Sus scrofa XP_020933357.1 – cardiomyopathy-associated protein 5 isoform X1

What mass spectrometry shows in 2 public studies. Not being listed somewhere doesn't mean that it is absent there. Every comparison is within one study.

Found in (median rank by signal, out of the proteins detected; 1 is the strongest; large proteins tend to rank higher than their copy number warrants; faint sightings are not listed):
- skeletal muscle (upper arm)  no. 520 of 1600 (1 study)
- skeletal muscle (thigh)  no. 560 of 1700 (1 study)
- triceps brachii muscle  no. 460 of 950 (1 study)
- skeletal muscle  no. 700 of 1800 (2 studies, 500 to 890)
- biceps femoris muscle  no. 510 of 910 (1 study)